Title: Homeobox and leucine zipper protein Homez (Homez) in Mus musculus

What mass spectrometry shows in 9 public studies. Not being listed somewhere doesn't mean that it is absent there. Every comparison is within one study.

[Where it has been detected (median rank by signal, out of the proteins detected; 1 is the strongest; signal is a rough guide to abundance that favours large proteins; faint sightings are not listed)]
  gonadal white adipocytes  rank 4800 of 7600 (1 study)

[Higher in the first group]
  interleukin-4 (24 h) vs untreated, in wild type cells, in immortalized adult-derived mouse microglial (IMG) cells: 3.4x (n=3)
  round spermatids vs late diplotene spermatocytes, in sorted male germ cells from mouse testis: 3.5x (n=3)

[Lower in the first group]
  medium from Atg7 knockout adipocytes vs medium from wild type adipocytes, both on high-fat diet, in medium conditioned for 24 h by gonadal white adipose tissue adipocytes from high-fat-diet-fed mice: 3.4x (n=4)

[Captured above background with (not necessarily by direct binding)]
  HA-IKZF1 wild-type pull-down vs control cells pull-down, in anti-HA pull-downs from mouse B3 pre-B cells: quantified only in IKZF1 wild type (n=3)
  BirA*-LSD1 pull-down vs BirA*-NLS, before retinoic acid, in streptavidin pull-downs from mouse embryonic stem cells stably expressing BirA* fusion proteins: quantified only in LSD1 0 h (n=4)
  BirA*-LSD1 pull-down vs BirA*-NLS, retinoic acid for 66 h, in streptavidin pull-downs from mouse embryonic stem cells stably expressing BirA* fusion proteins: quantified only in LSD1 66 h (n=4)
  KLF5 antibody pull-down vs IgG control, in anti-KLF5 and control IgG immunoprecipitations from mouse E14 embryonic stem cells: quantified only in ESC KLF5 (n=3)
  KLF5 antibody pull-down vs IgG control, in anti-KLF5 and control IgG immunoprecipitations from mouse trophoblast stem cells: 31x (n=3)

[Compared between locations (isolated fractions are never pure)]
  nucleus vs whole cell input, in mouse neural stem cells: 3.2x higher (n=4)

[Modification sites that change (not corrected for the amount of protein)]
  T443 phosphorylation (Q80W88): JAK2 V617F vs wild-type JAK2, both untreated, in mouse Ba/F3 pro-B cells expressing JAK2: quantified only in WT untreated (n=4)
  T443 phosphorylation (Q80W88): quizartinib (24 h) vs untreated, in mouse Ba/F3 cells expressing FLT3-ITD with the insertion in the juxtamembrane domain: 2x higher (n=4)